Title: Metabolites in the pressure-protected renal medulla of Dahl salt-sensitive rats on a high-salt diet

Dahl salt-sensitive rats become hypertensive when fed a high-salt diet. Here a servo-controlled cuff on the aorta kept the left kidney at normal perfusion pressure while the right kidney received the raised systemic pressure, so the two kidneys of one animal differ mainly in the pressure they see. After seven days of high salt, the kidneys were flushed and the medulla was cut away from the cortex and frozen; this page covers the normally perfused left kidney. The measurements come from a targeted panel aimed at purines, nucleotides, amino acids and related metabolites rather than a broad survey.

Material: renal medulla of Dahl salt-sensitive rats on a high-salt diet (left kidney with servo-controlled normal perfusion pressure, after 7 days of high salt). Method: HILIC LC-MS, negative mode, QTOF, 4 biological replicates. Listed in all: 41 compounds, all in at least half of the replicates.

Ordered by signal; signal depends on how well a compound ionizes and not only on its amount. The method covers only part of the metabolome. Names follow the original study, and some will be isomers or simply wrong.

rank	metabolite
1	Taurine
2	Inosine
3	Glucose
4	Xanthine
5	IMP
6	Stearic acid
7	Glutamic acid
8	Pantothenic acid
9	Valine
10	Hypoxanthine
11	Glutamine
12	UDP-N-acetylglucosamine
13	UMP
14	Gluconic acid
15	GMP
16	Isoleucine
17	Histidine
18	Aspartic acid
19	UDP-glucose
20	Tyrosine
21	Arginine
22	Asparagine
23	Ornithine
24	Phenylalanine
25	Proline
26	Serine
27	Threonine
28	Glycerol 3-phosphate
29	CMP
30	Lysine
31	Tryptophan
32	UDP-glucuronic acid
33	Homocysteic acid
34	Methionine
35	Citrulline
36	GDP
37	UDP
38	Alanine
39	Glutathione disulfide
40	UTP
41	Deoxyuridine

Taurine, an organic osmolyte that accumulates in the hypertonic medulla, leads the list. The purine nucleoside inosine, the bases xanthine and hypoxanthine, and the monophosphate IMP rank well above the nucleotide di- and triphosphates such as GDP, UDP and UTP, which may partly reflect nucleotide breakdown during flushing and dissection before freezing. Signals from negative-mode electrospray depend strongly on how well each compound ionizes, so ranks between different compounds are only a rough guide to their relative amounts.